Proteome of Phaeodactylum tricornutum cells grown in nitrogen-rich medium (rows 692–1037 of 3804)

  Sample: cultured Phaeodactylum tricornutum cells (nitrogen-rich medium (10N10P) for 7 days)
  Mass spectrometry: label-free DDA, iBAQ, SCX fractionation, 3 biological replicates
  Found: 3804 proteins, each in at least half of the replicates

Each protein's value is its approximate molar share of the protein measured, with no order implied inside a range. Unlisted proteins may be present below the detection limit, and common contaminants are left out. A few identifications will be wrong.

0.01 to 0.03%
Gene or accession	Name
ACS3	Long chain acyl-CoA synthetase {ECO:0000313
AP1MU	Predicted protein {ECO:0000313
ARL1	Predicted protein {ECO:0000313
CK1	Predicted protein {ECO:0000313
CPN60_2	Nuclear-encoded-like protein of chloroplast gro {ECO:000
CRTISO5	CRTISO5 carotenoid isomerase 5,phytoene dehydrogenase-r
GDCH	Glycine decarboxylase {ECO:0000313
groEL	Chaperonin GroEL, chloroplastic
GSR_1	Glutathione-disulfide reductase {ECO:0000313
GSR_2	Glutathione reductase {ECO:0000313
H2A-3A	Histone H2A {ECO:0000256
HDS	1-hydroxy-2-methyl-2-(E)-butenyl-4-diphosphate synthase {
HRAD23	
HUBA1	Ubiquitin-activating enzyme E1, protein 2 {ECO:0000313
LHCR4	Protein fucoxanthin chlorophyll a/c protein {ECO:0000
NTT5	Nucleotide transporter 5 {ECO:0000313
OGD1	2-oxoglutarate dehydrogenase E1 component {ECO:0000313
PDS-LIKE1	PDS-like 1, phytoene desaturase-like protein, phyto
PGK	Phosphoglycerate kinase {ECO:0000256
PGP	2-phosphoglycolate phosphatase {ECO:000
Phatr3_draftJ1166.p1	Peptidyl-prolyl cis-trans isomerase {ECO:0000256
Phatr3_draftJ1699.p1	Predicted protein {ECO:0000313
Phatr3_draftJ645.p1	Acetyl-coenzyme A synthetase {ECO:0000256
Phatr3_draftJ866.p1	Predicted protein {ECO:0000313
Phatr3_EG00039.p1	
Phatr3_EG00041.p1	Nad-dependent epimerase/dehydratase {ECO:0000313
Phatr3_EG00195.p1	
Phatr3_EG00619.p1	
Phatr3_EG00784.p1	
Phatr3_EG00870.p1	
Phatr3_EG00875.p1	
Phatr3_EG01030.p1	
Phatr3_EG01051.p1	
Phatr3_EG01334.p1	
Phatr3_EG01475.p1	
Phatr3_EG01641.p1	
Phatr3_EG01738.p1	
Phatr3_EG01923.p1	Lysine--tRNA ligase {ECO:0000256
Phatr3_EG02166.p1	
Phatr3_EG02282.p1	Predicted protein {ECO:0000313
Phatr3_EG02316.p1	Predicted protein {ECO:0000313
Phatr3_EG02403.p1	
Phatr3_EG02464.p1	Predicted protein {ECO:0000313
Phatr3_EG02513.p1	Predicted protein {ECO:0000313
Phatr3_EG02515.p1	Predicted protein {ECO:0000313
Phatr3_EG02575.p1	Predicted protein {ECO:0000313
Phatr3_EG02617.p1	Predicted protein {ECO:0000313
Phatr3_EG02647.p1	Predicted protein {ECO:0000313
Phatr3_J10216.p1	Predicted protein {ECO:0000313
Phatr3_J10319.p1	
Phatr3_J11305.p1	Predicted protein {ECO:0000313
Phatr3_J11441.p1	DNA-directed RNA polymerase {ECO:0000256
Phatr3_J11741.p1	Predicted protein {ECO:0000313
Phatr3_J12174.p1	Predicted protein {ECO:0000313
Phatr3_J12280.p1	Predicted protein {ECO:0000313
Phatr3_J12379.p1	
Phatr3_J12411.p1	Peptidyl-prolyl cis-trans isomerase {ECO:0000256
Phatr3_J12902.p1	Predicted protein {ECO:0000313
Phatr3_J13047.p1	Adenylyl cyclase-associated protein {ECO:0000256
Phatr3_J13424.p1	Predicted protein {ECO:0000313
Phatr3_J13511.p1	Predicted protein {ECO:0000313
Phatr3_J14426.p1	Predicted protein {ECO:0000313
Phatr3_J14472.p1	Predicted protein {ECO:0000313
Phatr3_J14518.p1	Predicted protein {ECO:0000313
Phatr3_J15138.p1	Predicted protein {ECO:0000313
Phatr3_J15371.p1	Predicted protein {ECO:0000313
Phatr3_J15977.p1	Predicted protein {ECO:0000313
Phatr3_J15980.p1	Predicted protein {ECO:0000313
Phatr3_J16243.p1	Predicted protein {ECO:0000313
Phatr3_J17555.p1	Predicted protein {ECO:0000313
Phatr3_J17860.p1	Predicted protein {ECO:0000313
Phatr3_J17862.p1	Predicted protein {ECO:0000313
Phatr3_J18489.p1	
Phatr3_J18899.p1	Serine/threonine-protein phosphatase {ECO:0000256
Phatr3_J19761.p1	Predicted protein {ECO:0000313
Phatr3_J20308.p1	Predicted protein {ECO:0000313
Phatr3_J20885.p1	Predicted protein {ECO:0000313
Phatr3_J21485.p1	
Phatr3_J21548.p1	Predicted protein {ECO:0000313
Phatr3_J21592.p1	Diaminopimelate decarboxylase {ECO:0000313
Phatr3_J22388.p1	Peroxiredoxin {ECO:0000313
Phatr3_J22819.p1	Predicted protein {ECO:0000313
Phatr3_J22919.p1	Predicted protein {ECO:0000313
Phatr3_J23164.p1	Predicted protein {ECO:0000313
Phatr3_J232.p1	Predicted protein {ECO:0000313
Phatr3_J23497.p1	
Phatr3_J24161.p1	Predicted protein {ECO:0000313
Phatr3_J24238.p1	Carbamate kinase {ECO:0000256
Phatr3_J24474.p1	Proteasome subunit alpha type {ECO:0000256
Phatr3_J25204.p1	Predicted protein {ECO:0000313
Phatr3_J25752.p1	Predicted protein {ECO:0000313
Phatr3_J26299.p1	Predicted protein {ECO:0000313
Phatr3_J26970.p1	Predicted protein {ECO:0000313
Phatr3_J27190.p1	Predicted protein {ECO:0000313
Phatr3_J29658.p1	Predicted protein {ECO:0000313
Phatr3_J29758.p1	Predicted protein {ECO:0000313
Phatr3_J30246.p1	Predicted protein {ECO:0000313
Phatr3_J30394.p1	Predicted protein {ECO:0000313
Phatr3_J30690.p1	Predicted protein {ECO:0000313
Phatr3_J31409.p1	Predicted protein {ECO:0000313
Phatr3_J32803.p1	Predicted protein {ECO:0000313
Phatr3_J33304.p1	Predicted protein {ECO:0000313
Phatr3_J33530.p1	Predicted protein {ECO:0000313
Phatr3_J34590.p1	Predicted protein {ECO:0000313
Phatr3_J34681.p1	Predicted protein {ECO:0000313
Phatr3_J34920.p1	Predicted protein {ECO:0000313
Phatr3_J35154.p1	Predicted protein {ECO:0000313
Phatr3_J35240.p1	Predicted protein {ECO:0000313
Phatr3_J35756.p1	
Phatr3_J36175.p1	Predicted protein {ECO:0000313
Phatr3_J36362.p1	Peptidyl-prolyl cis-trans isomerase {ECO:0000256
Phatr3_J36840.p1	Predicted protein {ECO:0000313
Phatr3_J37067.p1	Obg-like ATPase 1 {ECO:0000256
Phatr3_J39648.p1	Predicted protein {ECO:0000313
Phatr3_J40933.p1	ATP-dependent Clp protease proteolytic subunit {ECO:0000256
Phatr3_J41244.p1	Predicted protein {ECO:0000313
Phatr3_J41645.p1	Predicted protein {ECO:0000313
Phatr3_J42018.p1	Ferredoxin--NADP reductase {ECO:0000256
Phatr3_J42361.p1	Predicted protein {ECO:0000313
Phatr3_J42504.p1	Predicted protein {ECO:0000313
Phatr3_J4266.p1	Predicted protein {ECO:0000313
Phatr3_J42663.p1	Predicted protein {ECO:0000313
Phatr3_J42835.p1	Predicted protein {ECO:0000313
Phatr3_J42851.p1	Predicted protein {ECO:0000313
Phatr3_J42891.p1	Predicted protein {ECO:0000313
Phatr3_J42962.p1	2-phosphoglycerate dehydratase {ECO:0000313
Phatr3_J43044.p1	Predicted protein {ECO:0000313
Phatr3_J43154.p1	Predicted protein {ECO:0000313
Phatr3_J43157.p1	Predicted protein {ECO:0000313
Phatr3_J43169.p1	Predicted protein {ECO:0000313
Phatr3_J43302.p1	Predicted protein {ECO:0000313
Phatr3_J43428.p1	Predicted protein {ECO:0000313
Phatr3_J43429.p1	Chorismate synthase {ECO:0000256
Phatr3_J43658.p1	
Phatr3_J43716.p1	Predicted protein {ECO:0000313
Phatr3_J43934.p1	Predicted protein {ECO:0000313
Phatr3_J4413.p1	Predicted protein {ECO:0000313
Phatr3_J44138.p1	Predicted protein {ECO:0000313
Phatr3_J44335.p1	Predicted protein {ECO:0000313
Phatr3_J44357.p1	Predicted protein {ECO:0000313
Phatr3_J44482.p1	Predicted protein {ECO:0000313
Phatr3_J44488.p1	Predicted protein {ECO:0000313
Phatr3_J44489.p1	Predicted protein {ECO:0000313
Phatr3_J44673.p1	Predicted protein {ECO:0000313
Phatr3_J44804.p1	Predicted protein {ECO:0000313
Phatr3_J44924.p1	Predicted protein {ECO:0000313
Phatr3_J44980.p1	Predicted protein {ECO:0000313
Phatr3_J45017.p1	Predicted protein {ECO:0000313
Phatr3_J45408.p1	Predicted protein {ECO:0000313
Phatr3_J45569.p1	Predicted protein {ECO:0000313
Phatr3_J45580.p1	Coronin {ECO:0000256
Phatr3_J45582.p1	Predicted protein {ECO:0000313
Phatr3_J45689.p1	Predicted protein {ECO:0000313
Phatr3_J45886.p1	Predicted protein {ECO:0000313
Phatr3_J45921.p1	Predicted protein {ECO:0000313
Phatr3_J45947.p1	Predicted protein {ECO:0000313
Phatr3_J45986.p1	Predicted protein {ECO:0000313
Phatr3_J46215.p1	Predicted protein {ECO:0000313
Phatr3_J46548.p1	Predicted protein {ECO:0000313
Phatr3_J46602.p1	Predicted protein {ECO:0000313
Phatr3_J46690.p1	Predicted protein {ECO:0000313
Phatr3_J47027.p1	Eukaryotic translation initiation factor 3 subunit M {ECO:0000256
Phatr3_J47412.p1	Predicted protein {ECO:0000313
Phatr3_J47491.p1	
Phatr3_J47492.p1	Predicted protein {ECO:0000313
Phatr3_J47649.p1	Predicted protein {ECO:0000313
Phatr3_J47653.p1	Transporter {ECO:0000256
Phatr3_J47811.p1	Predicted protein {ECO:0000313
Phatr3_J47828.p1	Predicted protein {ECO:0000313
Phatr3_J48058.p1	Predicted protein {ECO:0000313
Phatr3_J48094.p1	Predicted protein {ECO:0000313
Phatr3_J48315.p1	Predicted protein {ECO:0000313
Phatr3_J48322.p1	Predicted protein {ECO:0000313
Phatr3_J48468.p1	Predicted protein {ECO:0000313
Phatr3_J48661.p1	Predicted protein {ECO:0000313
Phatr3_J48864.p1	Reductase with NAD or NADP as acceptor {ECO:0000313
Phatr3_J48918.p1	Predicted protein {ECO:0000313
Phatr3_J49037.p1	Predicted protein {ECO:0000313
Phatr3_J4936.p1	Predicted protein {ECO:0000313
Phatr3_J49601.p1	Alanine glyoxylate aminotransferase {ECO:0000313
Phatr3_J49618.p1	Predicted protein {ECO:0000313
Phatr3_J49857.p1	Predicted protein {ECO:0000313
Phatr3_J50212.p1	Predicted protein {ECO:0000313
Phatr3_J50476.p1	Predicted protein {ECO:0000313
Phatr3_J50544.p1	Predicted protein {ECO:0000313
Phatr3_J51691.p1	Proteasome subunit beta type {ECO:0000256
Phatr3_J51970.p1	Malic enzyme {ECO:0000256
Phatr3_J54026.p1	Predicted protein {ECO:0000313
Phatr3_J54855.p1	Predicted protein {ECO:0000313
Phatr3_J54869.p1	Predicted protein {ECO:0000313
Phatr3_J55126.p1	PFP pyrophosphate dependent phosphofructokinase {ECO:0000313
Phatr3_J55192.p1	Hydratase enyol-coa hydratase {ECO:0000313
Phatr3_J7018.p1	Predicted protein {ECO:0000313
Phatr3_J7173.p1	6,7-dimethyl-8-ribityllumazine synthase {ECO:0000256
Phatr3_J8691.p1	Predicted protein {ECO:0000313
Phatr3_J8802.p1	Predicted protein {ECO:0000313
Phatr3_J8940.p1	Peptidyl-prolyl cis-trans isomerase {ECO:0000256
Phatr3_J9462.p1	Predicted protein {ECO:0000313
PK1-2	Pyruvate kinase {ECO:0000256
PK2	Pyruvate kinase {ECO:0000256
PK3	Pyruvate kinase {ECO:0000256
PK4B	Pyruvate kinase {ECO:0000256
RABGDI	Predicted protein {ECO:0000313
RABX1	Predicted protein {ECO:0000313
rpl20	Large ribosomal subunit protein bL20c
RPN2	Regulatory proteasome non-atpase subunit 2 {ECO:0000313
RPN3	Regulatory proteasome non-atpase subunit 3 {ECO:0000313
RPN6	Regulatory proteasome non-atpase subunit 6 {ECO:0000313
rps12	Small ribosomal subunit protein uS12c
rps18	Small ribosomal subunit protein bS18c
SECA	Protein translocase subunit SecA {ECO:0000256
SYBE	Predicted protein {ECO:0000313
SYBF	Predicted protein {ECO:0000313
TIC110	Translocator of the inner chloroplast envelope membrane
TPT1	Triose phosphate/phosphate translocator {ECO:0000313
UNC18	Predicted protein {ECO:0000313
UREC	Predicted protein {ECO:0000313
ycf3	Photosystem I assembly protein Ycf3
YP_874420.1	iron-sulfur cluster formation ABC transporter ATP-binding subunit

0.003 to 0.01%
Gene or accession	Protein name
AAT_1	Aspartate transaminase {ECO:0000313
AP4BETA	Predicted protein {ECO:0000313
atpD	ATP synthase subunit delta, chloroplastic
atpF2	ATP synthase subunit b', chloroplastic
CCL1	Coumaryl-coa ligase {ECO:0000313
CK2_1	Predicted protein {ECO:0000313
CLPP	ATP-dependent Clp protease proteolytic subunit {ECO:000
CPNE1B	Copine 1 {ECO:0000313
DHLTA_1	Dihydrolipoamide acetyltransferase {ECO:0000313
FTRB	Ferredoxin-thioredoxin reductase, catalytic chain {ECO:00
GMD1	Gdp-mannose 4,6-dehydratase {ECO:0000313
HAD2	3-hydroxyacyl-coenzyme A dehydrogenase {ECO:0000313
HEMF_1	Coproporphyrinogen III oxidase {ECO:0000313
KAS	3-ketoacyl-CoA synthase {ECO:0000256
LHCF16	Protein fucoxanthin chlorophyll a/c protein {ECO:000031
MS	Malate synthase {ECO:0000256
PAS	Putative uncharacterized protein PAS {ECO:0000313
PDH1	Precursor of dehydrogenase pyruvate dehydrogenase E1,
Phatr3_draftJ1649.p1	Predicted protein {ECO:0000313
Phatr3_EG01374.p1	
Phatr3_EG02082.p1	Predicted protein {ECO:0000313
Phatr3_EG02137.p1	
Phatr3_EG02306.p1	Predicted protein {ECO:0000313
Phatr3_EG02444.p1	Predicted protein {ECO:0000313
Phatr3_EG02460.p1	
Phatr3_EG02544.p1	Predicted protein {ECO:0000313
Phatr3_J11204.p1	Carboxypeptidase {ECO:0000256
Phatr3_J11652.p1	Translation initiation factor IF-3 {ECO:0000256
Phatr3_J11916.p1	Predicted protein {ECO:0000313
Phatr3_J11934.p1	Predicted protein {ECO:0000313
Phatr3_J12520.p1	Predicted protein {ECO:0000313
Phatr3_J13240.p1	Predicted protein {ECO:0000313
Phatr3_J14401.p1	Isocitrate lyase {ECO:0000256
Phatr3_J15806.p1	Pds-like3, phytoene desaturase-like protein {ECO:0000313
Phatr3_J16281.p1	Predicted protein {ECO:0000313
Phatr3_J16490.p1	Predicted protein {ECO:0000313
Phatr3_J16606.p1	Predicted protein {ECO:0000313
Phatr3_J16944.p1	Predicted protein {ECO:0000313
Phatr3_J18228.p1	Triosephosphate isomerase {ECO:0000256
Phatr3_J1874.p1	Predicted protein {ECO:0000313
Phatr3_J19518.p1	Predicted protein {ECO:0000313
Phatr3_J19901.p1	Predicted protein {ECO:0000313
Phatr3_J20007.p1	Proteasome subunit beta type {ECO:0000256
Phatr3_J2097.p1	Predicted protein {ECO:0000313
Phatr3_J22247.p1	Serine/threonine-protein phosphatase {ECO:0000256
Phatr3_J26975.p1	Eukaryotic translation initiation factor 3 subunit B {ECO:0000256
Phatr3_J28202.p1	Proteasome subunit alpha type {ECO:0000256
Phatr3_J29309.p1	Predicted protein {ECO:0000313
Phatr3_J29736.p1	Predicted protein {ECO:0000313
Phatr3_J29824.p1	Predicted protein {ECO:0000313
Phatr3_J29967.p1	Predicted protein {ECO:0000313
Phatr3_J30003.p1	Predicted protein {ECO:0000313
Phatr3_J30786.p1	Xylose isomerase {ECO:0000256
Phatr3_J31704.p1	Predicted protein {ECO:0000313
Phatr3_J32219.p1	Predicted protein {ECO:0000313
Phatr3_J33017.p1	Predicted protein {ECO:0000313
Phatr3_J34270.p1	Predicted protein {ECO:0000313
Phatr3_J34392.p1	Predicted protein {ECO:0000313
Phatr3_J34526.p1	Predicted protein {ECO:0000313
Phatr3_J34815.p1	Predicted protein {ECO:0000313
Phatr3_J35224.p1	Predicted protein {ECO:0000313
Phatr3_J36529.p1	Predicted protein {ECO:0000313
Phatr3_J36721.p1	
Phatr3_J38299.p1	Predicted protein {ECO:0000313
Phatr3_J39526.p1	Eukaryotic translation initiation factor 3 subunit I {ECO:0000256
Phatr3_J41601.p1	Predicted protein {ECO:0000313
Phatr3_J42373.p1	Predicted protein {ECO:0000313
Phatr3_J42529.p1	Predicted protein {ECO:0000313
Phatr3_J42596.p1	Predicted protein {ECO:0000313
Phatr3_J42757.p1	Predicted protein {ECO:0000313
Phatr3_J42794.p1	Predicted protein {ECO:0000313
Phatr3_J43348.p1	Predicted protein {ECO:0000313
Phatr3_J44015.p1	Predicted protein {ECO:0000313
Phatr3_J44341.p1	Predicted protein {ECO:0000313
Phatr3_J44398.p1	Predicted protein {ECO:0000313
Phatr3_J44586.p1	
Phatr3_J44770.p1	Predicted protein {ECO:0000313
Phatr3_J44864.p1	Predicted protein {ECO:0000313
Phatr3_J45008.p1	Predicted protein {ECO:0000313
Phatr3_J45153.p1	Predicted protein {ECO:0000313
Phatr3_J45887.p1	Predicted protein {ECO:0000313
Phatr3_J45935.p1	Predicted protein {ECO:0000313
Phatr3_J46243.p1	Predicted protein {ECO:0000313
Phatr3_J46470.p1	Predicted protein {ECO:0000313
Phatr3_J46522.p1	Predicted protein {ECO:0000313
Phatr3_J46636.p1	Predicted protein {ECO:0000313
Phatr3_J46673.p1	Predicted protein {ECO:0000313
Phatr3_J46758.p1	Predicted protein {ECO:0000313
Phatr3_J46897.p1	Predicted protein {ECO:0000313
Phatr3_J47954.p1	Predicted protein {ECO:0000313
Phatr3_J47999.p1	Alanine--tRNA ligase {ECO:0000256
Phatr3_J48151.p1	Metacaspase {ECO:0000313
Phatr3_J48445.p1	Predicted protein {ECO:0000313
Phatr3_J48791.p1	Predicted protein {ECO:0000313
Phatr3_J48947.p1	Glycylpeptide N-tetradecanoyltransferase {ECO:0000256
Phatr3_J49120.p1	Predicted protein {ECO:0000313
Phatr3_J49189.p1	Predicted protein {ECO:0000313
Phatr3_J49401.p1	Predicted protein {ECO:0000313
Phatr3_J49648.p1	Predicted protein {ECO:0000313
Phatr3_J49832.p1	
Phatr3_J49866.p1	Predicted protein {ECO:0000313
Phatr3_J49897.p1	Predicted protein {ECO:0000313
Phatr3_J50570.p1	Predicted protein {ECO:0000313
Phatr3_J50796.p1	Predicted protein {ECO:0000313
Phatr3_J50961.p1	Predicted protein {ECO:0000313
Phatr3_J5099.p1	Predicted protein {ECO:0000313
Phatr3_J51026.p1	Histone deacetylase {ECO:0000256
Phatr3_J51092.p1	Glutamine synthetase {ECO:0000256
Phatr3_J51541.p1	Methionine-dependent methyltransferase {ECO:0000313
Phatr3_J54731.p1	
Phatr3_J54872.p1	Metacaspase {ECO:0000313
Phatr3_J6282.p1	Peptidyl-prolyl cis-trans isomerase {ECO:0000256
Phatr3_J7988.p1	Predicted protein {ECO:0000313
Phatr3_J8045.p1	Peptidyl-prolyl cis-trans isomerase {ECO:0000256
Phatr3_J8270.p1	Predicted protein {ECO:0000313
Phatr3_J8976.p1	Predicted protein {ECO:0000313
Phatr3_J9171.p1	Predicted protein {ECO:0000313
Phatr3_J9731.p1	Predicted protein {ECO:0000313
PHATRDRAFT_22622	Translation factor GUF1 homolog, mitochondrial
PK5	Pyruvate kinase {ECO:0000256
RAB5A	Predicted protein {ECO:0000313
RPN8	Regulatory proteasome non-atpase subunit 8 {ECO:0000313
SEC13	Predicted protein {ECO:0000313
TIC22	Tic22 protein {ECO:0000313
TRPB	Tryptophan synthase, beta chain {ECO:0000313
YP_874449.1	phenylalanine tRNA synthetase
ZEP1	Zeaxanthin epoxidase {ECO:0000313